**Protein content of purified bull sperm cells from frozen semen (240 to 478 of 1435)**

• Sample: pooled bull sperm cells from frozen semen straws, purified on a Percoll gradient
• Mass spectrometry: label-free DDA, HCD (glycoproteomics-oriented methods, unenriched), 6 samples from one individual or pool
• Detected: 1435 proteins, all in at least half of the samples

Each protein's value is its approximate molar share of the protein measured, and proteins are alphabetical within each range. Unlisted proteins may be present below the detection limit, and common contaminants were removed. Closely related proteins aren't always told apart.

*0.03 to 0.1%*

| gene name | description |
| --- | --- |
| A0A3Q1ML84 | Uncharacterized protein |
| ABHD10 | Palmitoyl-protein thioesterase ABHD10, mitochondrial |
| ACADS | Short-chain-specific acyl-CoA dehydrogenase, mitochondrial |
| ACE3 | Angiotensin-converting enzyme |
| ACOT13 | Acyl-CoA thioesterase 13 |
| ACOT9 | Acyl-coenzyme A thioesterase 9, mitochondrial |
| ACTL9 | Actin-like protein 9 |
| ADAM32 | ADAM metallopeptidase domain 32 |
| AKR1B1 | Aldo-keto reductase family 1 member B1 |
| ALDH2 | Aldehyde dehydrogenase, mitochondrial |
| ANGEL2 | Protein angel homolog 2 |
| ARMC12 | Armadillo repeat containing 12 |
| ATP1A4 | Sodium/potassium-transporting ATPase subunit alpha |
| ATP5IF1 | ATPase inhibitor, mitochondrial |
| BANF2 | Barrier-to-autointegration factor-like protein |
| BDH1 | D-beta-hydroxybutyrate dehydrogenase, mitochondrial |
| C7H19orf71 | Chromosome 7 C19orf71 homolog |
| CCT2 | T-complex protein 1 subunit beta |
| CCT5 | CCT-epsilon |
| CCT6A | T-complex protein 1 subunit zeta |
| CCT7 | T-complex protein 1 subunit eta |
| CCT8 | T-complex protein 1 subunit theta |
| CD59 | CD59 glycoprotein |
| CSNK2A1 | Casein kinase II subunit alpha |
| CSNK2B | Casein kinase II subunit beta |
| CYC1 | Cytochrome c1, heme protein, mitochondrial |
| DEFB10 | Beta-defensin 10 |
| DEFB119 | Beta-defensin 119 |
| DLD | Dihydrolipoyl dehydrogenase, mitochondrial |
| DNAJB13 | DnaJ (Hsp40) related, subfamily B, member 13 |
| DNASE1L3 | Deoxyribonuclease |
| DPY19L2 | Dpy-19 like 2 |
| DYNLT1 | Dynein light chain Tctex-type 1 |
| EFHC1 | EF-hand domain-containing protein 1 |
| ENKUR | Enkurin |
| G3MZM7 | Uncharacterized protein |
| GCSH | Glycine cleavage system H protein, mitochondrial |
| GOT2 | Aspartate aminotransferase, mitochondrial |
| H4C14 | Histone H4 |
| HADH | Hydroxyacyl-CoA dehydrogenase |
| HSD17B10 | 3-hydroxyacyl-CoA dehydrogenase type-2 |
| IDH2 | Isocitrate dehydrogenase [NADP], mitochondrial |
| IZUMO1 | Izumo sperm-egg fusion 1 |
| KGD4 | Alpha-ketoglutarate dehydrogenase component 4 |
| LOC100295548 | Lipocln_cytosolic_FA-bd_dom domain-containing protein |
| LOC100301024 | Histone domain-containing protein |
| LOC112445829 | Uncharacterized LOC783058 |
| LOC112447767 | Disintegrin and metalloproteinase domain-containing protein 20-like |
| MICOS13 | MICOS complex subunit MIC13 |
| MIF | Macrophage migration inhibitory factor |
| MYCBP | c-Myc-binding protein |
| NDUFA10 | NADH dehydrogenase [ubiquinone] 1 alpha subcomplex subunit 10, mitochondrial |
| NDUFA12 | NADH dehydrogenase [ubiquinone] 1 alpha subcomplex subunit 12 |
| NDUFA13 | NADH dehydrogenase [ubiquinone] 1 alpha subcomplex subunit 13 |
| NDUFA5 | NADH dehydrogenase [ubiquinone] 1 alpha subcomplex subunit 5 |
| NDUFA8 | NADH dehydrogenase [ubiquinone] 1 alpha subcomplex subunit 8 |
| NDUFB10 | NADH dehydrogenase [ubiquinone] 1 beta subcomplex subunit 10 |
| NDUFS1 | NADH-ubiquinone oxidoreductase 75 kDa subunit, mitochondrial |
| PDHX | Pyruvate dehydrogenase protein X component |
| PLCZ1 | 1-phosphatidylinositol 4,5-bisphosphate phosphodiesterase zeta-1 |
| PSMA8 | Proteasome subunit alpha type |
| RAB11B | Ras-related protein Rab-11B |
| RMDN1 | Regulator of microtubule dynamics protein 1 |
| SLC25A6 | ADP/ATP translocase 3 |
| SOD2 | Superoxide dismutase |
| SPAG6 | Sperm associated antigen 6 |
| SPATA3 | Spermatogenesis associated 3 |
| SPMIP4 | Sperm-associated microtubule inner protein 4 |
| SPMIP8 | Sperm microtubule inner protein 8 |
| SPMIP9 | Protein SPMIP9 |
| TCP1 | CCT-alpha |
| TEKT1 | Tektin-1 |
| TEX50 | Testis expressed 50 |
| TFPI2 | Tissue factor pathway inhibitor 2 |
| UBC | Polyubiquitin-C |
| UQCR10 | Cytochrome b-c1 complex subunit 9 |
| VCP | 15S Mg(2+)-ATPase p97 subunit |

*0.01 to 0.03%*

| gene | name |
| --- | --- |
| A0A3Q1LFL6 | Complex I-KFYI |
| A0A3Q1M4H9 | BPTI/Kunitz inhibitor domain-containing protein |
| A0A3Q1MH91 | Membrane cofactor protein |
| ACAA2 | 3-ketoacyl-CoA thiolase, mitochondrial |
| ACSL6 | Acyl-CoA synthetase long-chain family member 6 |
| ACTL7B | Actin-like protein 7B |
| ACTRT1 | Actin related protein T1 |
| AFG3L2 | Mitochondrial inner membrane m-AAA protease component AFG3L2 |
| AK3 | GTP:AMP phosphotransferase AK3, mitochondrial |
| AK8 | Nucleoside-diphosphate kinase |
| ALDOC | Fructose-bisphosphate aldolase |
| ANG1 | Angiogenin-1 |
| APOO | MICOS complex subunit |
| ARSA | Arylsulfatase A |
| ATP1B3 | Sodium/potassium-transporting ATPase subunit beta-3 |
| ATP5PF | ATP synthase peripheral stalk subunit F6 |
| ATP6V1E2 | V-type proton ATPase subunit E 2 |
| ATP6V1G1 | V-type proton ATPase subunit G 1 |
| C22H3orf84 | Chromosome 22 C3orf84 homolog |
| C26H10orf82 | Chromosome 26 C10orf82 homolog |
| CCDC183 | Coiled-coil domain containing 183 |
| CCDC63 | Coiled-coil domain-containing protein 63 |
| CCT4 | T-complex protein 1 subunit delta |
| CCT6B | T-complex protein 1 subunit zeta-2 |
| CEP44 | Centrosomal protein of 44 kDa |
| CFAP107 | Cilia- and flagella-associated protein 107 |
| CFAP276 | Cilia- and flagella-associated protein 276 |
| CFAP45 | Cilia- and flagella-associated protein 45 |
| CFAP77 | Cilia and flagella associated protein 77 |
| CFAP95 | Cilia- and flagella-associated protein 95 |
| CIMIP2C | Ciliary microtubule inner protein 2C |
| CLXN | Calaxin |
| CPT2 | Carnitine O-palmitoyltransferase 2, mitochondrial |
| CPVL | Carboxypeptidase |
| CRAT | Carnitine O-acetyltransferase |
| CSNK2A2 | Casein kinase II subunit alpha |
| CYB5D1 | Cytochrome b5 domain containing 1 |
| DNAH17 | Dynein axonemal heavy chain 17 |
| DNAH8 | Dynein axonemal heavy chain 8 |
| DNAI1 | Dynein axonemal intermediate chain 1 |
| DNAI2 | Dynein axonemal intermediate chain 2 |
| DNAL1 | Dynein axonemal light chain 1 |
| DNPEP | Aspartyl aminopeptidase |
| DUSP21 | Protein-tyrosine-phosphatase |
| ECHS1 | Enoyl-CoA hydratase, mitochondrial |
| EEF1A1 | Elongation factor 1-alpha 1 |
| EFCAB10 | EF-hand calcium binding domain 10 |
| ETFA | Electron transfer flavoprotein subunit alpha |
| F1MIM1 | Uncharacterized protein |
| FAM81B | Protein FAM81B |
| FBP1 | Fructose-1,6-bisphosphatase 1 |
| FHL1 | Four and a half LIM domains 1 |
| FSCN3 | Fascin actin-bundling protein 3 |
| FSIP2 | Fibrous sheath interacting protein 2 |
| FTL | Ferritin light chain |
| FTMT | Ferritin |
| GAPDH | Glyceraldehyde-3-phosphate dehydrogenase |
| GHITM | Growth hormone inducible transmembrane protein |
| GML | Glycosylphosphatidylinositol anchored molecule like |
| GTF3C4 | Ral transcription factor IIIC subunit 4 |
| HINT2 | Histidine triad nucleotide-binding protein 2, mitochondrial |
| HIP1 | Huntingtin interacting protein 1 |
| HSDL2 | Hydroxysteroid dehydrogenase-like protein 2 |
| HSP90B1 | Endoplasmin |
| HSPA9 | Stress-70 protein, mitochondrial |
| IDH3B | Isocitrate dehydrogenase [NAD] subunit beta, mitochondrial |
| IMMT | MICOS complex subunit MIC60 |
| IQCF5 | IQ domain-containing protein F5 |
| IRGC | Interferon-gamma-inducible GTPase IFGGE protein |
| ISOC2 | Isochorismatase domain-containing protein 2 |
| KNSTRN | Chromosome 15 open reading frame 23 ortholog |
| LANCL1 | Glutathione S-transferase LANCL1 |
| LOC101903018 | Kazal-like domain-containing protein |
| LOC101906363 | Complex I-B9 |
| LOC112443487 | Peptidase S1 domain-containing protein |
| LOC616002 | Sushi domain-containing protein |
| LOC782385 | ULP_PROTEASE domain-containing protein |
| LONP1 | Lon protease homolog, mitochondrial |
| LYPLA1 | Acyl-protein thioesterase 1 |
| LYZL6 | Lysozyme B |
| MDH1 | Malate dehydrogenase, cytoplasmic |
| MFGE8 | Lactadherin |
| MGC137030 | Uncharacterized protein MGC137030 |
| MLF1 | Myeloid leukemia factor 1 |
| MPC2 | Mitochondrial pyruvate carrier |
| MPI | Mannose-6-phosphate isomerase |
| MT-CO1 | Cytochrome c oxidase subunit 1 |
| NDUFA11 | NADH dehydrogenase [ubiquinone] 1 alpha subcomplex subunit 11 |
| NDUFA2 | NADH dehydrogenase [ubiquinone] 1 alpha subcomplex subunit 2 |
| NDUFA6 | NADH dehydrogenase [ubiquinone] 1 alpha subcomplex subunit 6 |
| NDUFA7 | NADH dehydrogenase [ubiquinone] 1 alpha subcomplex subunit 7 |
| NDUFA9 | NADH dehydrogenase [ubiquinone] 1 alpha subcomplex subunit 9, mitochondrial |
| NDUFB11 | NADH dehydrogenase [ubiquinone] 1 beta subcomplex subunit 11, mitochondrial |
| NDUFB4 | NADH dehydrogenase [ubiquinone] 1 beta subcomplex subunit 4 |
| NDUFB8 | NADH dehydrogenase [ubiquinone] 1 beta subcomplex subunit 8, mitochondrial |
| NDUFB9 | NADH dehydrogenase [ubiquinone] 1 beta subcomplex subunit 9 |
| NDUFC2 | NADH dehydrogenase [ubiquinone] 1 subunit C2 |
| NDUFS3 | Complex I-30kD |
| NDUFS4 | NADH dehydrogenase [ubiquinone] iron-sulfur protein 4, mitochondrial |
| NDUFS6 | NADH dehydrogenase [ubiquinone] iron-sulfur protein 6, mitochondrial |
| NDUFV1 | NADH dehydrogenase [ubiquinone] flavoprotein 1, mitochondrial |
| NDUFV2 | NADH dehydrogenase [ubiquinone] flavoprotein 2, mitochondrial |
| NME1-2 | Nucleoside diphosphate kinase A 2 |
| NME5 | NME/NM23 family member 5 |
| NME7 | Nucleoside diphosphate kinase homolog 7 |
| NME8 | NME/NM23 family member 8 |
| NPC2 | NPC intracellular cholesterol transporter 2 |
| ODAD2 | Outer dynein arm-docking complex subunit 2 |
| ODAD4 | Outer dynein arm-docking complex subunit 4 |
| PFKP | ATP-dependent 6-phosphofructokinase |
| PGP | Glycerol-3-phosphate phosphatase |
| PHB2 | Prohibitin |
| PHPT1 | 14 kDa phosphohistidine phosphatase |
| PPA2 | Inorganic diphosphatase |
| PPEF1 | Serine/threonine-protein phosphatase with EF-hands |
| PRSS54 | KLKBL4 protein |
| PRSS55 | Serine protease 55 |
| PSMA1 | Proteasome subunit alpha type-1 |
| PSMA3 | Proteasome subunit alpha type-3 |
| PSMA4 | Proteasome subunit alpha type-4 |
| PSMA5 | Proteasome subunit alpha type-5 |
| PSMA6 | Proteasome subunit alpha type-6 |
| PSMB1 | Proteasome subunit beta |
| PSMB3 | Proteasome subunit beta type-3 |
| PSMB4 | Proteasome subunit beta type-4 |
| PSMB6 | Proteasome subunit beta type-6 |
| Q2M2T3 | Mitochondrial pyruvate carrier-like protein |
| RAB14 | Ras-related protein Rab-14 |
| RAB42 | RAB42, member RAS oncogene family |
| RDH11 | Retinol dehydrogenase 11 |
| RHOA | Transforming protein RhoA |
| RIBC2 | RIB43A-like with coiled-coils protein 2 |
| RSPH6A | Radial spoke head 6 homolog A |
| SAXO1 | Stabilizer of axonemal microtubules 1 |
| SCGB1D | Secretoglobin family 1D member |
| SIRT3 | NAD-dependent protein deacetylase |
| SLC25A1 | Tricarboxylate transport protein, mitochondrial |
| SLC25A3 | Solute carrier family 25 member 3 |
| SLC2A5 | Solute carrier family 2, facilitated glucose transporter member 5 |
| SORD | Sorbitol dehydrogenase |
| SPINK6 | Serine protease inhibitor Kazal-type 6 |
| SQOR | Sulfide quinone oxidoreductase |
| SSMEM1 | Serine rich single-pass membrane protein 1 |
| SYNGR4 | Synaptogyrin-4 |
| SYNJ2BP | Synaptojanin-2-binding protein |
| TCP11 | T-complex 11 |
| TEKTL1 | Tektin-like protein 1 |
| TEX29 | Testis-expressed protein 29 |
| THEG | Theg spermatid protein |
| TMEM38B | Trimeric intracellular cation channel type B |
| TMEM89 | Transmembrane protein 89 |
| TOMM40 | Mitochondrial import receptor subunit TOM40 homolog |
| TOMM7 | Mitochondrial import receptor subunit TOM7 homolog |
| TSSK2 | Testis specific serine kinase 2 |
| TSSK4 | Testis specific serine kinase 4 |
| TSSK6 | Testis specific serine kinase 6 |
| TTLL2 | Tubulin tyrosine ligase like 2 |
| TXNDC8 | Thioredoxin |
| VRK3 | Serine/threonine-protein kinase VRK3 |
| VSIG10L | Electron transfer flavoprotein subunit beta |
| YWHAE | 14-3-3 protein epsilon |
| ZPBP2 | Zona pellucida binding protein 2 |